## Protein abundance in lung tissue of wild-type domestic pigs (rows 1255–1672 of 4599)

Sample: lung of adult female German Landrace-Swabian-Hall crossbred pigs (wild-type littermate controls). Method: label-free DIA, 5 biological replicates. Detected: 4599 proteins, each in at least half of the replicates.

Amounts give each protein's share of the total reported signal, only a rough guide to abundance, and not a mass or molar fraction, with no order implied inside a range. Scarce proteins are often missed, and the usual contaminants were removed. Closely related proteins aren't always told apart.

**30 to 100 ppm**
Uncharacterized protein (ABI3BP); Acyl-CoA dehydrogenase short/branched chain (ACADSB); Acyl-CoA thioesterase 13 (ACOT13); Acetyl-coenzyme A synthetase (ACSS1); Actin like 6A (ACTL6A); Acylphosphatase-1 (ACYP1); Adenosine aminohydrolase (ADA); Adducin 2 (ADD2); 1,2-dihydroxy-3-keto-5-methylthiopentene dioxygenase (ADI1); Adenosine kinase (ADK); AE binding protein 1 (AEBP1); Afamin (AFM); Activator of HSP90 ATPase activity 1 (AHSA1); AH receptor-interacting protein (AIP); Succinate-semialdehyde dehydrogenase (ALDH5A1); Fructose-bisphosphate aldolase (ALDOC); Arachidonate 5-lipoxygenase-activating protein (ALOX5AP); Aly/REF export factor (ALYREF); Ankyrin repeat and FYVE domain containing 1 (ANKFY1); Serine/threonine-protein phosphatase 6 regulatory ankyrin repeat subunit B isoform X2 (ANKRD44); Uncharacterized protein (ANP32E).
AP-3 complex subunit beta (AP3B1); Methylthioribulose-1-phosphate dehydratase (APIP); Apolipoprotein A-IV (APOA4); Apolipoprotein B-100 (APOB); Adaptor protein phosphotyrosine interaction PH domain and leucine zipper containing 1 (APPL1); ADP-ribosylation factor 6 (ARF6); ADP ribosylation factor interacting protein 1 (ARFIP1); Rho GTPase activating protein 17 (ARHGAP17); Rho GTPase activating protein 25 (ARHGAP25); Rho guanine nucleotide exchange factor 2 (ARHGEF2); Actin-related protein 2/3 complex subunit 5 (ARPC5L); Arpin (ARPIN); ATP synthase membrane subunit DAPIT (ATP5MK); V-type proton ATPase subunit (ATP6V0D1); V-type proton ATPase subunit C (ATP6V1C1); Uncharacterized protein (ATP6V1E1); AU RNA binding methylglutaconyl-CoA hydratase (AUH); BCL2 associated transcription factor 1 (BCLAF1); Biphenyl hydrolase like (BPHL); BRICK1 subunit of SCAR/WAVE actin nucleating complex (BRK1); Basigin (BSG).
Complement C1q B chain (C1QB); Malectin domain-containing protein (CABP1); Calcium voltage-gated channel auxiliary subunit alpha2delta 1 (CACNA2D1); Calcyclin-binding protein (CACYBP); Calcium/calmodulin-dependent protein kinase (CAMK2G); Caspase 6 (CASP6); Caspase 7 (CASP7); Chromobox protein homolog 3 isoform X1 (CBX3); Cell cycle and apoptosis regulator 2 (CCAR2); CD109 molecule (CD109); CD200 molecule (CD200); CD2-associated protein (CD2AP); Cell division cycle 5 like (CDC5L); CDP-diacylglycerol--inositol 3-phosphatidyltransferase (CDIPT); Protein kinase domain-containing protein (CDK2); CUGBP Elav-like family member 2 (CELF2); Hyaluronoglucosaminidase (CEMIP2); Complement factor D (CFD); Complement factor I isoform 1 preproprotein (CFI); Charged multivesicular body protein 2A (CHMP2A); Charged multivesicular body protein 2B (CHMP2B).
Uncharacterized protein (CHMP3); ZnF_CDGSH domain-containing protein (CISD1); CAP-Gly domain containing linker protein 1 (CLIP1); CMP-N-acetylneuraminic acid synthase (CMAS); Carboxymethylenebutenolidase homolog (CMBL); 2',3'-cyclic-nucleotide 3'-phosphodiesterase (CNP); Saposin B-type domain-containing protein (CNPY2); CB1 cannabinoid receptor-interacting protein 1 (CNRIP1); Collagen IV NC1 domain-containing protein (COL4A6); Coatomer subunit gamma (COPG1); COP9 signalosome complex subunit 3 (COPS3); COP9 signalosome subunit 8 (COPS8); Cytochrome c oxidase subunit 5B, mitochondrial (COX5B); Cytochrome c oxidase subunit 7A1, mitochondrial (COX7A1); Uncharacterized protein (COX7A2); Carnitine palmitoyltransferase 2 (CPT2); Cellular repressor of E1A stimulated genes 1 (CREG1); CRK like proto-oncogene, adaptor protein (CRKL); Cytokine receptor like factor 3 (CRLF3); Lambda-crystallin homolog (CRYL1); Cold shock domain containing E1 (CSDE1).
Casein kinase II subunit beta (CSNK2B); Chondroitin sulfate proteoglycan 4 (CSPG4); CutA divalent cation tolerance homolog (CUTA); Cytochrome-b5 reductase (CYB5R1); Uncharacterized protein (CYP4B1); Uncharacterized protein (CYP7B1); Cysteine-rich and transmembrane domain-containing protein 1 (CYSTM1); CXXC motif containing zinc binding protein (CZIB); Dolichyl-diphosphooligosaccharide--protein glycosyltransferase subunit DAD1 (DAD1); Dynactin subunit 3 (DCTN3); DDRGK domain-containing protein 1 (DDRGK1); RNA helicase (DDX19B); RNA helicase (DDX3X); RNA helicase (DDX46); DEAD box protein 5 (DDX5); Dehydrogenase/reductase SDR family member 4 (DHRS4); RNA helicase (DHX15); Diablo homolog, mitochondrial (DIABLO); DnaJ heat shock protein family (Hsp40) member A2 (DNAJA2); J domain-containing protein (DNAJC3); DnaJ heat shock protein family (Hsp40) member C8 (DNAJC8).
Dipeptidyl peptidase 3 (DPP3); Down-regulator of transcription 1 (DR1); Dynein light intermediate chain (DYNC1LI1); Dynein light chain roadblock (DYNLRB1); Uncharacterized protein (ECSCR); Endothelial differentiation related factor 1 (EDF1); Uncharacterized protein (EEA1); Eukaryotic translation initiation factor 2 subunit beta (EIF2S2); Eukaryotic translation initiation factor 3 subunit D (EIF3D); Eukaryotic translation initiation factor 3 subunit I (EIF3I); Eukaryotic translation initiation factor 3 subunit L (EIF3L); Eukaryotic translation initiation factor 5B (EIF5B); Elastase, neutrophil expressed (ELANE); EMAP like 4 (EML4); Endonuclease domain containing 1 (ENDOD1); Beta-enolase (ENO3); Epsin 1 (EPN1); ERO1-like protein alpha (ERO1A); Eukaryotic peptide chain release factor subunit 1 (ETF1); Coagulation factor V (F5); Coagulation factor IX (F9).
Fatty acid-binding protein, adipocyte (FABP4); FAS-associated death domain protein (FADD); Family with sequence similarity 111 member A (FAM111A); Constitutive coactivator of PPAR-gamma-like protein 1 isoform b (FAM120A); Phenylalanine--tRNA ligase (FARSA); Fibrillarin (FBL); Fructose-1,6-bisphosphatase 1 (FBP1); Fc fragment of IgG receptor and transporter (FCGRT); Fetuin B (FETUB); Dynamin-1-like protein (FGD4); Fibroblast growth factor (FGF2); Formin homology 2 domain containing 1 (FHOD1); Peptidylprolyl isomerase (FKBP5); Formin binding protein 1 (FNBP1); G3BP stress granule assembly factor 1 (G3BP1); Uncharacterized protein (GALK2); GDP-4-keto-6-deoxy-D-mannose-3,5-epimerase-4-reductase (GFUS); GM2 ganglioside activator (GM2A); GDP-D-mannose dehydratase (GMDS); GMP reductase (GMPR2); Guanine nucleotide-binding protein subunit gamma (GNG10).
Golgi reassembly stacking protein 2 (GORASP2); G protein pathway suppressor 1 (GPS1); Glyoxylate and hydroxypyruvate reductase (GRHPR); G1 to S phase transition 1 (GSPT1); Glutathione S-transferase kappa (GSTK1); Uncharacterized protein (HABP2); Huntingtin interacting protein 1 (HIP1); Uncharacterized protein (HMGA1); Uncharacterized protein (HNRNPA0); Hippocalcin-like protein 1 (HPCAL1); Hydroxysteroid 17-beta dehydrogenase 4 (HSD17B4); Heat shock 70 kDa protein 4 (HSPA4); Putative hydroxypyruvate isomerase (HYI); Isocitrate dehydrogenase (IDH3B); Isocitrate dehydrogenase [NAD] subunit gamma, mitochondrial (IDH3G); Insulin like growth factor binding protein 7 (IGFBP7); Pro-interleukin-16 (IL16); Importin 7 (IPO7); Integrin subunit alpha M (ITGAM); Butyryl-CoA dehydrogenase (IVD); Uncharacterized protein (JPT2).
Lysine--tRNA ligase (KARS1); GTPase KRas isoform X2 (KRAS); Cysteine-S-conjugate beta-lyase 2 (KYAT3); Laminin subunit alpha 3 (LAMA3); Laminin subunit beta 3 (LAMB3); Late endosomal/lysosomal adaptor and MAPK and MTOR activator 1 (LAMTOR1); Late endosomal/lysosomal adaptor, MAPK and MTOR activator 2 (LAMTOR2); Late endosomal/lysosomal adaptor and MAPK and MTOR activator 3 (LAMTOR3); Ragulator complex protein LAMTOR5 (LAMTOR5); LIM domain and actin-binding protein 1 (LIMA1); LIM domain-containing protein 1 (LIMD1); Fumarylacetoacetate hydrolase domain-containing protein 2 (LOC100522130); Malignant T-cell-amplified sequence (LOC100738684); GST class-pi (LOC100739508); VLIG-type G domain-containing protein (LOC110255360); Uncharacterized protein (LOC110259265); LRR binding FLII interacting protein 2 (LRRFIP2); LSM7 homolog, U6 small nuclear RNA and mRNA degradation associated (LSM7); Latent transforming growth factor beta binding protein 1 (LTBP1); Lysozyme (LYZ); Leucine zipper and CTNNBIP1 domain-containing protein (LZIC).
Mesencephalic astrocyte derived neurotrophic factor (MANF); Dual specificity mitogen-activated protein kinase kinase 2 (MAP2K2); MARCKS like 1 (MARCKSL1); Methylcrotonoyl-CoA carboxylase 2 (MCCC2); Malic enzyme (ME2); LDLR chaperone MESD (MESD); Maltase-glucoamylase (MGAM); Matrix Gla protein (MGP); Microsomal glutathione S-transferase 3 (MGST3); MOB family member 4, phocein (MOBKL3); Mitochondrial pyruvate carrier (MPC2); Myosin phosphatase Rho interacting protein (MPRIP); Methylthioribose-1-phosphate isomerase (MRI1); Uncharacterized protein (MRM1); 28S ribosomal protein S36, mitochondrial (MRPS36); Mitochondrial amidoxime reducing component 2 (MTARC2); Uncharacterized protein (MTCH2); C-1-tetrahydrofolate synthase, cytoplasmic (MTHFD1); Matrix remodeling associated 7 (MXRA7); Myeloid derived growth factor (MYDGF); Gamma-soluble NSF attachment protein (NAPG).
Asparagine--tRNA ligase (NARS1); Neurocalcin delta (NCALD); Neutrophil cytosolic factor 2 (NCF2); NADH dehydrogenase [ubiquinone] 1 alpha subcomplex subunit 10, mitochondrial (NDUFA10); Acyl carrier protein (NDUFAB1); NADH-ubiquinone oxidoreductase 75 kDa subunit, mitochondrial (NDUFS1); Complex I-9kD (NDUFV3); Nebulette (NEBL); Nestin (NES); NHL repeat containing 2 (NHLRC2); Niban apoptosis regulator 1 (NIBAN1); Nucleoside diphosphate kinase (NME3); Nucleolar protein 10 (NOP10); Nephronectin (NPNT); NOL1/NOP2/Sun domain family member 2 (NSUN2); Ecto-5'-nucleotidase (NT5E); Nucleobindin-1 (NUCB1); NudC domain containing 3 (NUDCD3); ADP-sugar pyrophosphatase isoform 1 (NUDT5); 2'-5' oligoadenylate synthase (OAS2); Occludin (OCLN).
Oxysterol-binding protein (OSBP); Probable tRNA N6-adenosine threonylcarbamoyltransferase (OSGEP); Platelet activating factor acetylhydrolase 1b catalytic subunit 2 (PAFAH1B2); Paralemmin-1 (PALM); 4a-hydroxytetrahydrobiopterin dehydratase (PCBD1); Protocadherin 1 (PCDH1); Programmed cell death protein 4 (PDCD4); Programmed cell death 5 (PDCD5); Phosphodiesterase (PDE5A); Dihydrolipoamide acetyltransferase component of pyruvate dehydrogenase complex (PDHX); PDZ and LIM domain protein 3 (PDLIM3); Prefoldin subunit 1 (PFDN1); Uncharacterized protein (PFDN6); Uncharacterized protein (PGAM5); 14 kDa phosphohistidine phosphatase (PHPT1); Phosphatidylinositol 5-phosphate 4-kinase type-2 alpha (PIP4K2A); PITH domain containing 1 (PITHD1); Phosphatidylinositol transfer protein alpha (PITPNA); Uncharacterized protein (PITPNB); Phospholipase A2 activating protein (PLAA); Phospholipase B-like (PLBD1).
1-phosphatidylinositol 4,5-bisphosphate phosphodiesterase (PLCB3); Phospholipase D family member 3 (PLD3); Plasmalemma vesicle associated protein (PLVAP); PML nuclear body scaffold (PML); Inorganic diphosphatase (PPA2); Phosphopantothenoylcysteine synthetase (PPCS); Peptidylprolyl isomerase D (PPID); Peptidyl-prolyl cis-trans isomerase (PPIL1); Serine/threonine-protein phosphatase (PPP1CC); Protein phosphatase 1 regulatory subunit (PPP1R12B); Phostensin (PPP1R18); Uncharacterized protein (PPP1R2); Serine/threonine-protein phosphatase 2A 55 kDa regulatory subunit B alpha isoform (PPP2R2A); Uncharacterized protein (PPP3R1); Prolylcarboxypeptidase (PRCP); Prolyl endopeptidase (PREP); 5'-AMP-activated protein kinase catalytic subunit alpha-1 (PRKAA1); Protein kinase C (PRKCB_tv2); Protein arginine methyltransferase 1 (PRMT1); Protein arginine N-methyltransferase 5 (PRMT5); Major prion protein (PRNP).
Vitamin K-dependent protein C (PROC); Pre-mRNA processing factor 8 (PRPF8); Ribose-phosphate diphosphokinase (PRPS2); PC4 and SFRS1 interacting protein 1 (PSIP1); Proteasome 26S subunit, non-ATPase 11 (PSMD11); 26S proteasome non-ATPase regulatory subunit 12 (PSMD12); 26S proteasome non-ATPase regulatory subunit 2 (PSMD2); 26S proteasome non-ATPase regulatory subunit 3 (PSMD3); Prostacyclin synthase (PTGIS); Non-specific protein-tyrosine kinase (PTK2); Tyrosine-protein phosphatase non-receptor type (PTPN11); 60 kDa poly(U)-binding-splicing factor (PUF60); Purine rich element binding protein B (PURB); Alpha-1,4 glucan phosphorylase (PYGB); Alpha-1,4 glucan phosphorylase (PYGM); Glutaminyl-tRNA synthetase (QARS1); Inosine-5'-monophosphate dehydrogenase (QRICH1); Ras-related protein Rab-1A (RAB1A); RAB8B, member RAS oncogene family (RAB8B); Receptor activity-modifying protein 3 (RAMP3); Ras-related protein Rap-2a (RAP2A).
Ras interacting protein 1 (RASIP1); RRM domain-containing protein (RBM3); Retinol-binding protein 4 (RBP4); Regulator of chromosome condensation 1 (RCC1); Reticulocalbin 2 (RCN2); Reticulocalbin 3 (RCN3); RCSD domain containing 1 (RCSD1); N-acylglucosamine 2-epimerase (RENBP); Oligoribonuclease, mitochondrial (REXO2); Regulator of cell cycle (RGCC); Uncharacterized protein (RHEB); E3 ubiquitin-protein ligase RNF114 (RNF114); RNA-binding protein with serine-rich domain 1 (RNPS1); Ro60, Y RNA binding protein (RO60); Rho-associated protein kinase 2 (ROCK2); Large ribosomal subunit protein uL16 (RPL10); 60S ribosomal protein L13 (RPL13); Large ribosomal subunit protein eL18 (RPL18); 60S ribosomal protein L18a (RPL18A); Large ribosomal subunit protein eL21 (RPL21); Large ribosomal subunit protein eL32 (RPL32).
Regulation of nuclear pre-mRNA domain containing 1B (RPRD1B); 40S ribosomal protein S11 (RPS11); 40S ribosomal protein S24 (RPS24); 40S ribosomal protein S5 (RPS5); Ras-related GTP-binding protein (RRAGC); Regulatory solute carrier protein family 1 member 1 (RSC1A1); RNA transcription, translation and transport factor protein (RTRAF); SUMO1 activating enzyme subunit 1 (SAE1); Scaffold attachment factor B (SAFB); SAMM50 sorting and assembly machinery component (SAMM50); 18 kDa Sin3-associated polypeptide (SAP18); Small COPII coat GTPase SAR1A (SAR1A); Small COPII coat GTPase SAR1B (SAR1B); Secretory carrier-associated membrane protein (SCAMP3); Syndecan (SDC1); Signal peptidase complex catalytic subunit SEC11 (SEC11A); SEC61 translocon subunit alpha 1 (SEC61A1); Septin (SEPTIN4); Splicing factor 3a subunit 1 (SF3A1); Splicing factor 3a subunit 3 (SF3A3); Sideroflexin-1 (SFXN1).
Small glutamine rich tetratricopeptide repeat containing alpha (SGTA); SH3 domain containing GRB2 like 1, endophilin A2 (SH3GL1); SH3 and multiple ankyrin repeat domains 3 (SHANK3); Sialoadhesin (SIGLEC1); Ig-like domain-containing protein (SLA-8); Solute carrier family 25 member 1 (SLC25A1); ADP/ATP translocase (SLC25A4); Sarcolemma associated protein (SLMAP); SWI/SNF related, matrix associated, actin dependent regulator of chromatin subfamily c member 2 (SMARCC2); Protogenin isoform X1 (SNRNP200); LRRcap domain-containing protein (SNRPA1); Small nuclear ribonucleoprotein G (SNRPG); Syntrophin beta 2 (SNTB2); Ribonucloprotein (SNU13); Sorting nexin 27 (SNX27); PX domain-containing protein (SNX5); Sorbitol dehydrogenase (SORD); SPARC (SPARC); Signal peptidase complex subunit 2 (SPCS2); Serine palmitoyltransferase long chain base subunit 1 (SPTLC1); Signal recognition particle subunit SRP68 (SRP68).
Serine/arginine repetitive matrix 2 (SRRM2); Serine and arginine rich splicing factor 10 (SRSF10); Lupus La protein (SSB); Slingshot protein phosphatase 3 (SSH3); Signal sequence receptor subunit delta (SSR4); Signal transducer and activator of transcription 3 (STAT3); Serine/threonine kinase 24 (STK24); Stomatin like 2 (STOML2); Serine-threonine kinase receptor-associated protein (STRAP); Dolichyl-diphosphooligosaccharide--protein glycotransferase (STT3B); Syntaxin 12 (STX12); Syntaxin 4 (STX4); Syntaxin binding protein 1 (STXBP1); Uncharacterized protein (STXBP3); 60S ribosomal protein L32 (STXBP6); Synaptogyrin (SYNGR2); Synemin (SYNM); Synaptopodin 2 (SYNPO2); Transporter 1, ATP binding cassette subfamily B member (TAP1); Uncharacterized protein (TAP2); TAR DNA-binding protein 43 (TARDBP).
Transcription factor A, mitochondrial (TFAM); Thymocyte nuclear protein 1 (THYN1); Uncharacterized protein (TJP2); Transmembrane emp24 domain-containing protein 7 (TMED7); Ras-related protein Rab-21 (TMEM19); V-type proton ATPase subunit G (TMEM268); Cell cycle control protein (TMEM30A); Thioredoxin related transmembrane protein 4 (TMX4); Toll interacting protein (TOLLIP); Torsin 1A interacting protein 1 (TOR1AIP1); Tubulin polymerization promoting protein (TPPP); Trafficking protein particle complex subunit (TRAPPC3); Tetratricopeptide repeat protein 38 (TTC38); Twinfilin actin binding protein 1 (TWF1); Thioredoxin reductase 1, cytoplasmic (TXNRD1); UFM1-activating enzyme (UBA5); Ubiquitin conjugating enzyme E2 V2 (UBE2V2); Ubiquitin carboxyl-terminal hydrolase isozyme L3 (UCHL3); Ubiquitin-fold modifier-conjugating enzyme 1 (UFC1); Ubiquitin recognition factor in ER associated degradation 1 (UFD1); UDP-glucose glycoprotein glucosyltransferase 1 (UGGT1).
OMPdecase (UMPS); Uridine phosphorylase (UPP1); Rieske domain-containing protein (UQCRFS1); Ubiquitin carboxyl-terminal hydrolase (USP14); Vesicle associated membrane protein 3 (VAMP3); VAMP associated protein A (VAPA); Valine--tRNA ligase (VARS1); Proto-oncogene vav (VAV1); Uncharacterized protein (VCAN); WASP actin nucleation promoting factor (WAS); Wiskott-Aldrich syndrome protein family member (WASF2); WD repeat domain 82 (WDR82); X-prolyl aminopeptidase (Aminopeptidase P) 1, soluble (XPNPEP1); Xaa-Pro aminopeptidase 2 (XPNPEP2); X-ray repair cross complementing 5 (XRCC5); Prostaglandin reductase 3 isoform 1 (ZADH2); Ig-like domain-containing protein (ZBTB22); Zinc finger protein 185 with LIM domain (ZNF185); Zinc finger Ran-binding domain-containing protein 2 (ZRANB2).